Drosophila melanogaster Neural/ectodermal development factor IMP-L2 (ImpL2)

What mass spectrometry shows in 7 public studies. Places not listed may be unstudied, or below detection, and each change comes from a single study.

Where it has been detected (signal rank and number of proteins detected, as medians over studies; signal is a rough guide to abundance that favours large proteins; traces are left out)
* S2R+ cells; no. 1300 of 4200 (1 study)
* whole body; no. 1700 of 4900 (2 studies, 1300 to 2100)
* prepupa; no. 2500 of 6900 (1 study)
* larva; no. 2500 of 5000 (1 study)

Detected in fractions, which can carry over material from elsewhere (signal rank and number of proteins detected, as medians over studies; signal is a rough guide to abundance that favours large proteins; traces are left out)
* L2-4 cells, final pellet; no. 190 of 3300 (1 study)
* L2-4 cells, chromatin; no. 260 of 3400 (1 study)
* L2-4 cells, soluble nuclear extract; no. 290 of 3800 (1 study)
* S2 cells, lipid droplets; no. 340 of 4100 (1 study)
* L2-4 cells, cytoplasm; no. 640 of 3300 (1 study)

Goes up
* POLγ exonuclease-deficient mtDNA mutator vs tamas wild-type control [fat body of third instar Drosophila melanogaster larvae]: 2.6-fold (n=4)
* POLγ exonuclease-deficient mtDNA mutator vs tamas wild-type control [whole third instar Drosophila melanogaster larvae]: 1.6-fold (n=4)
* Lsp2 knockdown vs control [Drosophila melanogaster prepupae]: 1.5-fold (n=6)